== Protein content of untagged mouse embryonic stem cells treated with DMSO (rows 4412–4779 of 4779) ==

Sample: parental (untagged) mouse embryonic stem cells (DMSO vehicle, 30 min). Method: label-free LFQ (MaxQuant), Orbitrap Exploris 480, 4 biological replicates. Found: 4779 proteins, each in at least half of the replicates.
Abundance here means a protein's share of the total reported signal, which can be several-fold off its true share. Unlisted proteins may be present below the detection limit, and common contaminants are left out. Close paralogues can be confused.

Rank	Gene name	Accession	Amount (ppm)	Found in
4412	Bckdk	O55028	9.7	2/4
4413	Mrtfb	P59759	9.7	3/4
4414	Mrpl57	Q9CQF8	9.7	2/4
4415	Cdkal1	Q91WE6	9.7	4/4
4416	Anapc11	Q9CPX9	9.7	2/4
4417	Ccdc14	Q8K2J4	9.7	3/4
4418	Znf609	Q8BZ47	9.6	3/4
4419	Diaph3	Q9Z207	9.6	4/4
4420	Abcb10	Q9JI39	9.6	4/4
4421	Wdr55	Q9CX97	9.6	2/4
4422	Spg7	Q3ULF4	9.6	4/4
4423	Slc35e1	Q8CD26	9.6	3/4
4424	Pde4d	Q01063	9.5	3/4
4425	Dmgdh	Q9DBT9	9.5	4/4
4426	Epb41l3	Q9WV92	9.5	4/4
4427	Wdr44	Q6NVE8	9.5	3/4
4428	Tex264	E9Q137	9.5	3/4
4429	Mgme1	Q9CXC3	9.4	2/4
4430	Uimc1	Q5U5Q9	9.4	3/4
4431	Slc20a2	Q80UP8	9.4	4/4
4432	Cnn2	Q08093	9.4	2/4
4433	Synrg	Q5SV85	9.4	3/4
4434	Abcg2	Q7TMS5	9.4	4/4
4435	Sh2b1	Q91ZM2	9.3	3/4
4436	Tmem192	Q9CXT7	9.3	4/4
4437	Cacul1	Q8R0X2	9.3	4/4
4438	Srek1	Q8BZX4	9.3	2/4
4439	Nras	P08556	9.3	2/4
4440	Kdm4b	Q91VY5	9.3	4/4
4441	Comt	O88587	9.3	2/4
4442	Prmt9	Q3U3W5	9.2	4/4
4443	Nipsnap3b	Q9CQE1	9.2	2/4
4444	Brms1	Q99N20	9.2	2/4
4445	Pex3	Q9QXY9	9.2	2/4
4446	Snx17	Q8BVL3	9.1	2/4
4447	Dhrs13	Q5SS80	9.1	4/4
4448	Mtres1	Q9CQF4	9.1	3/4
4449	Reep4	Q8K072	9.1	2/4
4450	Ccdc85c	E9Q6B2	9.1	3/4
4451	Sfxn3	Q91V61	9.1	2/4
4452	Hrob	Q32P12	9.1	3/4
4453	Calcoco1	Q8CGU1	9.1	4/4
4454	Rad54l2	Q99NG0	9.1	4/4
4455	Cdkn1b	P46414	9.1	4/4
4456	Ankrd49	Q8VE42	9.1	3/4
4457	Mier3	Q3UHF3	9	3/4
4458	Arl6ip6	Q8BH07	9	2/4
4459	Tdrd12	Q9CWU0	9	3/4
4460	Taf1	Q80UV9	9	2/4
4461	Hars2	Q99KK9	9	3/4
4462	Mau2	Q9D2X5	8.9	2/4
4463	Cep97	Q9CZ62	8.9	3/4
4464	Vwa8	Q8CC88	8.9	4/4
4465	Ankrd10	Q99LW0	8.9	3/4
4466	Polr3f	Q921X6	8.9	3/4
4467	Msra	Q9D6Y7	8.9	3/4
4468	B4galnt3	Q6L8S8	8.9	4/4
4469	Inppl1	Q6P549	8.9	4/4
4470	Map3k4	O08648	8.9	4/4
4471	Supt7l	Q9CZV5	8.9	4/4
4472	Cox20	Q9D7J4	8.8	3/4
4473	Lsm10	Q8QZX5	8.8	2/4
4474	Trim59	Q922Y2	8.8	3/4
4475	Snx8	Q8CFD4	8.8	3/4
4476	Mdk	P12025	8.7	3/4
4477	Gmeb2	P58929	8.7	3/4
4478	Deptor	Q570Y9	8.7	3/4
4479	Ing2	Q9ESK4	8.7	3/4
4480	Itgb3bp	Q9CQ82	8.7	2/4
4481	Bin3	Q9JI08	8.7	3/4
4482	Prdm10	Q3UTQ7	8.7	2/4
4483	Ccdc174	Q3U155	8.6	3/4
4484	Unc119	Q9Z2R6	8.6	4/4
4485	Taco1	Q8K0Z7	8.6	2/4
4486	Itfg2	Q91WI7	8.6	2/4
4487	Ptpmt1	Q66GT5	8.5	2/4
4488	Ggps1	Q9WTN0	8.5	2/4
4489	Tecpr1	Q80VP0	8.5	3/4
4490	Chtf8	P0CG15	8.5	2/4
4491	Aspm	Q8CJ27	8.5	3/4
4492	Mrm3	Q5ND52	8.5	2/4
4493	Slc30a1	Q60738	8.5	2/4
4494	Zfp36l1	P23950	8.5	4/4
4495	Auh	Q9JLZ3	8.4	2/4
4496	Zfp42	P22227	8.4	2/4
4497	Zmat3	O54836	8.4	2/4
4498	Ahcyl2	Q68FL4	8.4	3/4
4499	Samd1	D3YXK1	8.4	4/4
4500	Trmt13	Q8BYH3	8.4	3/4
4501	Mapkapk3	Q3UMW7	8.3	2/4
4502	Aida	Q8C4Q6	8.3	3/4
4503	Taok3	Q8BYC6	8.3	4/4
4504	Arid4b	A2CG63	8.3	3/4
4505	Kctd10	Q922M3	8.2	2/4
4506	Lrrc1	Q80VQ1	8.2	4/4
4507	Med7	Q9CZB6	8.2	2/4
4508	Mrps17	Q9CQE3	8.2	2/4
4509	Fam117a	Q7TNF9	8.2	3/4
4510	Unk	Q8BL48	8.2	3/4
4511	Vps39	Q8R5L3	8.1	3/4
4512	Znf574	Q8BY46	8.1	3/4
4513	Pltp	P55065	8.1	3/4
4514	Lsr	Q99KG5	8	3/4
4515	Rlim	Q9WTV7	8	3/4
4516	Supt20h	Q7TT00	8	3/4
4517	Epb41l5	Q8BGS1	8	3/4
4518	Manba	Q8K2I4	8	3/4
4519	Noa1	Q9JJG9	8	2/4
4520	Cxxc5	Q91WA4	7.9	3/4
4521	Ildr1	Q8CBR1	7.9	3/4
4522	Cfap298	Q8BL95	7.9	2/4
4523	Rnaset2b/Rnaset2a	C0HKG6	7.9	2/4
4524	Vps41	Q5KU39	7.7	3/4
4525	Aplf	Q9D842	7.7	2/4
4526	Mysm1	Q69Z66	7.7	2/4
4527	Hs2st1	Q8R3H7	7.7	2/4
4528	Gphn	Q8BUV3	7.7	2/4
4529	Mynn	Q99MD8	7.7	3/4
4530	Lpcat3	Q91V01	7.7	2/4
4531	Lpin1	Q91ZP3	7.7	3/4
4532	Tmem259	Q8CIV2	7.7	2/4
4533	Dgkh	D3YXJ0	7.6	2/4
4534	Ndufaf7	Q9CWG8	7.6	4/4
4535	Gstz1	Q9WVL0	7.6	2/4
4536	Gcfc2	Q8BKT3	7.5	3/4
4537	Rpap2	Q8VC34	7.5	2/4
4538	Trp53inp1	Q9QXE4	7.5	3/4
4539	Bcl2l1	Q64373	7.4	2/4
4540	Plxna1	P70206	7.4	4/4
4541	Recql	Q9Z129	7.4	4/4
4542	Zfyve1	Q810J8	7.4	3/4
4543	Rad54b	Q6PFE3	7.4	3/4
4544	Slc4a7	Q8BTY2	7.4	3/4
4545	Lemd2	Q6DVA0	7.3	2/4
4546	Tbpl1	P62340	7.3	2/4
4547	Clspn	Q80YR7	7.3	3/4
4548	Epc1	Q8C9X6	7.3	4/4
4549	Hsf2	P38533	7.3	3/4
4550	Znf24	Q91VN1	7.3	2/4
4551	Otud5	Q3U2S4	7.3	2/4
4552	Mcts2	Q9CQ21	7.3	2/4
4553	Hes1	P35428	7.2	2/4
4554	Tdrd3	Q91W18	7.2	3/4
4555	Tor1a	Q9ER39	7.2	2/4
4556	Mef2d	Q63943	7.2	3/4
4557	Mettl6	Q8BVH9	7.2	2/4
4558	Rhox5	P52651	7.1	3/4
4559	Mcrip2	Q9CQB2	7.1	4/4
4560	Gas2l3	Q3UWW6	7.1	4/4
4561	Trip6	Q9Z1Y4	7.1	2/4
4562	Tab3	Q571K4	7.1	3/4
4563	Ddhd2	Q80Y98	7.1	2/4
4564	Dnttip1	Q99LB0	7	2/4
4565	Rragb	Q6NTA4	7	2/4
4566	Foxo3	Q9WVH4	7	2/4
4567	Med16	Q6PGF3	6.9	2/4
4568	Fahd2a	Q3TC72	6.9	3/4
4569	Clasrp	Q8CFC7	6.9	2/4
4570	Gid8	Q9D7M1	6.9	2/4
4571	Qrsl1	Q9CZN8	6.8	3/4
4572	Tmem201	A2A8U2	6.8	2/4
4573	Nfkb1	P25799	6.8	2/4
4574	Ube2t	Q9CQ37	6.8	2/4
4575	Mthfr	Q9WU20	6.8	2/4
4576	Nek3	Q9R0A5	6.7	2/4
4577	Prkag1	O54950	6.7	2/4
4578	Sfmbt2	Q5DTW2	6.7	3/4
4579	Ncoa2	Q61026	6.7	3/4
4580	Znf511	Q6P0X2	6.7	2/4
4581	Phrf1	A6H619	6.6	2/4
4582	Aamdc	Q8R0P4	6.6	2/4
4583	Fbxo42	Q6PDJ6	6.6	3/4
4584	Pard6b	Q9JK83	6.6	2/4
4585	Tgm2	P21981	6.6	3/4
4586	Gde1	Q9JL56	6.6	2/4
4587	Tia1	P52912	6.6	2/4
4588	Lrrc8a	Q80WG5	6.6	3/4
4589	Dock5	B2RY04	6.6	3/4
4590	Camk2b	P28652	6.6	2/4
4591	Zbtb11	G5E8B9	6.6	2/4
4592	Pask	Q8CEE6	6.5	2/4
4593	Plpp3	Q99JY8	6.5	2/4
4594	Mycbp2	Q7TPH6	6.5	3/4
4595	Brpf3	B2KF05	6.4	3/4
4596	Pip4p1	Q3TWL2	6.4	2/4
4597	Alg5	Q9DB25	6.4	2/4
4598	Foxj3	Q8BUR3	6.4	2/4
4599	Jak3	Q62137	6.4	2/4
4600	Mier1	Q5UAK0	6.4	2/4
4601	Pik3c2a	Q61194	6.3	4/4
4602	Rangrf	Q9JIB0	6.3	3/4
4603	Q922M7	Q922M7	6.3	2/4
4604	Dzip3	Q7TPV2	6.3	3/4
4605	Kdm2b	Q6P1G2	6.3	2/4
4606	Snapin	Q9Z266	6.3	3/4
4607	Nrde2	Q80XC6	6.3	2/4
4608	Prkx	Q922R0	6.3	2/4
4609	Slain2	Q8CI08	6.3	2/4
4610	Nt5dc1	Q8C5P5	6.2	2/4
4611	Uros	P51163	6.2	3/4
4612	Mrpl10	Q3TBW2	6.2	2/4
4613	Phf12	Q5SPL2	6.1	3/4
4614	Pan2	Q8BGF7	6.1	2/4
4615	Med31	Q9CXU1	6.1	3/4
4616	Nynrin	Q5DTZ0	6.1	3/4
4617	Mrps18a	Q99N85	6.1	2/4
4618	Rbck1	Q9WUB0	6	2/4
4619	Pip5k1a	P70182	6	2/4
4620	Mios	Q8VE19	6	3/4
4621	Kiaa2013	Q91X21	6	2/4
4622	Slc35a1	Q61420	5.9	2/4
4623	Mplkip	Q9D011	5.9	3/4
4624	Adat3	Q6PAT0	5.9	2/4
4625	Cers5	Q9D6K9	5.8	2/4
4626	Q3TTL0	Q3TTL0	5.8	2/4
4627	Alms1	Q8K4E0	5.8	3/4
4628	Hif1an	Q8BLR9	5.8	2/4
4629	Traf2	P39429	5.8	2/4
4630	Ldb1	P70662	5.8	2/4
4631	Slc19a2	Q9EQN9	5.8	3/4
4632	Ndrg2	Q9QYG0	5.7	2/4
4633	Sumf1	Q8R0F3	5.7	3/4
4634	Retreg3	Q9CQV4	5.7	2/4
4635	Nktr	P30415	5.6	2/4
4636	Lrp1	Q91ZX7	5.6	3/4
4637	Tsc1	Q9EP53	5.6	2/4
4638	Tle5	P63002	5.6	2/4
4639	PcgF3	Q8BTQ0	5.6	3/4
4640	Bend3	Q6PAL0	5.5	3/4
4641	Spryd7	Q3TFQ1	5.5	2/4
4642	Ptov1	Q91VU8	5.5	3/4
4643	Frs2	Q8C180	5.5	4/4
4644	Tsen54	Q8C2A2	5.4	2/4
4645	Nudt14	Q9D142	5.4	2/4
4646	Hpdl	Q8K248	5.4	2/4
4647	Ngrn	Q99KS2	5.3	2/4
4648	Pdlim7	Q3TJD7	5.3	2/4
4649	Mzt2	Q9CQ25	5.3	2/4
4650	Med24	Q99K74	5.3	2/4
4651	Mis18a	Q9CZJ6	5.3	2/4
4652	Znf385a	Q8VD12	5.2	2/4
4653	Smad1	P70340	5.2	2/4
4654	Ccdc50	Q810U5	5.2	2/4
4655	Fndc3b	Q6NWW9	5.2	2/4
4656	Mbip	Q99LQ1	5.2	2/4
4657	Tprn	A2AI08	5.1	2/4
4658	Wipf2	Q6PEV3	5	2/4
4659	Nodal	P43021	5	2/4
4660	Stk26	Q99JT2	5	2/4
4661	Rab8b	P61028	5	2/4
4662	Churc1	Q6DG52	5	2/4
4663	Tbc1d1	Q60949	5	2/4
4664	Pacsin3	Q99JB8	4.9	2/4
4665	Impdh1	P50096	4.9	2/4
4666	Abcb8	Q9CXJ4	4.9	2/4
4667	Lrrc8d	Q8BGR2	4.9	2/4
4668	Aebp2	Q9Z248	4.9	2/4
4669	Eef1akmt4/Eef1akmt4-Ece2	P0DPE0	4.9	2/4
4670	Foxd3/Foxd1/Foxd2	Q61060	4.8	2/4
4671	Mtfr1	Q99MB2	4.8	2/4
4672	Uqcc2	Q9CQY6	4.8	2/4
4673	Abcd4	O89016	4.8	2/4
4674	Klf2	Q60843	4.8	2/4
4675	H6pd	Q8CFX1	4.8	2/4
4676	Ckap2l	Q7TS74	4.8	2/4
4677	Tbc1d22a	Q8R5A6	4.7	2/4
4678	Heatr6	Q6P1G0	4.7	2/4
4679	Alkbh2	Q6P6J4	4.7	2/4
4680	Eps15	P42567	4.7	2/4
4681	Ripk1	Q60855	4.7	2/4
4682	Prepl	Q8C167	4.7	2/4
4683	Nova1	Q9JKN6	4.6	2/4
4684	Prodh	Q9WU79	4.6	2/4
4685	Erlec1	Q8VEH8	4.6	2/4
4686	Smtn	Q921U8	4.6	2/4
4687	Tatdn3	Q3U1C6	4.6	2/4
4688	Chuk	Q60680	4.6	2/4
4689	P33monox	Q9DBN4	4.5	2/4
4690	Sulf2	Q8CFG0	4.5	2/4
4691	Gse1	Q3U3C9	4.5	2/4
4692	Cr1l	Q64735	4.5	2/4
4693	Bag4	Q8CI61	4.5	2/4
4694	Tmem237	Q3V0J1	4.5	2/4
4695	Wdr53	Q9DB94	4.5	2/4
4696	Znhit2	Q9QY66	4.4	2/4
4697	Abcb1b/Abcb4	P06795	4.4	2/4
4698	Rnf4	Q9QZS2	4.4	2/4
4699	Vps45	P97390	4.4	2/4
4700	Rnf220	Q6PDX6	4.4	2/4
4701	Recql4	Q75NR7	4.4	2/4
4702	Ift22	Q9DAI2	4.3	2/4
4703	Rhbdf2	Q80WQ6	4.3	2/4
4704	Fam118b	Q8C569	4.3	2/4
4705	Uqcc3	Q8K2T4	4.3	2/4
4706	Abhd10	Q6PE15	4.3	2/4
4707	Nmnat1	Q9EPA7	4.3	2/4
4708	Zfand5	O88878	4.3	2/4
4709	Aga	Q64191	4.3	2/4
4710	Hsdl1	Q8BTX9	4.3	2/4
4711	Scyl1	Q9EQC5	4.3	2/4
4712	Ldhc	P00342	4.2	2/4
4713	Ikbkg	O88522	4.2	2/4
4714	Ankzf1	Q80UU1	4.1	2/4
4715	Spint2	Q9WU03	4.1	2/4
4716	Mtbp	Q8BJS8	4	2/4
4717	Specc1l	Q2KN98	4	2/4
4718	Znf592	Q8BHZ4	4	2/4
4719	Fibp	Q9JI19	4	2/4
4720	Peg3	Q3URU2	4	3/4
4721	Fam234a	Q8C0Z1	4	2/4
4722	Nup42	Q8CIC2	4	2/4
4723	Camk1d	Q8BW96	3.9	2/4
4724	Palld	Q9ET54	3.9	2/4
4725	R3hdm4	Q4VBF2	3.9	2/4
4726	Ercc4	Q9QZD4	3.9	2/4
4727	Mib1	Q80SY4	3.9	2/4
4728	Mthfs	Q9D110	3.9	2/4
4729	Itga3	Q62470	3.9	2/4
4730	Gne	Q91WG8	3.9	2/4
4731	Sqle	P52019	3.8	2/4
4732	Pyroxd1	Q3TMV7	3.8	2/4
4733	Cdt1	Q8R4E9	3.8	2/4
4734	Pars2	Q8CFI5	3.8	2/4
4735	Fry	E9Q8I9	3.8	2/4
4736	Anks1a	P59672	3.7	2/4
4737	Eml3	Q8VC03	3.7	2/4
4738	Cyria	Q8BHZ0	3.7	2/4
4739	Dph1	Q5NCQ5	3.7	2/4
4740	Kif18b	Q6PFD6	3.7	2/4
4741	Cep72	Q9D3R3	3.7	2/4
4742	Fhod1	Q6P9Q4	3.7	2/4
4743	Zcchc9	Q8R1J3	3.6	2/4
4744	Lgalsl	Q8VED9	3.6	2/4
4745	Mrgbp	Q9DAT2	3.6	2/4
4746	Mtmr3	Q8K296	3.6	2/4
4747	Kat6a	Q8BZ21	3.5	2/4
4748	Zfp91	Q62511	3.4	2/4
4749	Trim41	Q5NCC3	3.4	2/4
4750	Slc30a5	Q8R4H9	3.4	2/4
4751	Dcun1d4	Q8CCA0	3.4	2/4
4752	Mettl26	Q9DCS2	3.3	2/4
4753	Adck1	Q9D0L4	3.3	2/4
4754	Nol4l	Q6DIB4	3.3	2/4
4755	Slc15a4	Q91W98	3.3	2/4
4756	Pcif1	P59114	3.2	2/4
4757	Usp1	Q8BJQ2	3.2	2/4
4758	Bicd2	Q921C5	3.2	2/4
4759	Nars2	Q8BGV0	3.1	2/4
4760	Crabp2	P22935	3.1	2/4
4761	Npc1	O35604	3.1	2/4
4762	Wdr91	Q7TMQ7	3	2/4
4763	Zbtb17	Q60821	3	2/4
4764	Tpm2	P58774	3	2/4
4765	Xiap	Q60989	2.9	2/4
4766	Q8BGC1	Q8BGC1	2.9	2/4
4767	Ntpcr	Q9CQA9	2.8	2/4
4768	Mfsd1	Q9DC37	2.8	2/4
4769	Yipf3	Q3UDR8	2.7	2/4
4770	Dazl	Q64368	2.6	2/4
4771	Pank4	Q80YV4	2.6	2/4
4772	Heatr5a	Q5PRF0	2.5	2/4
4773	Ccdc127	Q3TC33	2.5	2/4
4774	Hsd17b8	P50171	2.5	2/4
4775	Znf787	Q8BIF9	2.3	2/4
4776	Tmco6	Q8BQX5	2.3	2/4
4777	Caprin2	Q05A80	2.1	2/4
4778	Yeats2	Q3TUF7	2	2/4
4779	Gnaq	P21279	2	2/4